Plasmodium falciparum Translation machinery-associated protein 46, putative (PF3D7_1244800) [Q8I4Y3]

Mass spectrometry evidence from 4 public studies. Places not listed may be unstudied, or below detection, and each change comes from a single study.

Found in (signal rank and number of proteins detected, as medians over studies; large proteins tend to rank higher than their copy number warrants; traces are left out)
* asexual blood stage (Plasmodium falciparum with Homo sapiens)	#790 of 5900 (1 study)
* cultured cells	#1000 of 3800 (2 studies, 980 to 1000)
* cultured cells (Plasmodium falciparum with Homo sapiens)	#1500 of 2600 (1 study)
* gametocytes	#2200 of 4300 (1 study)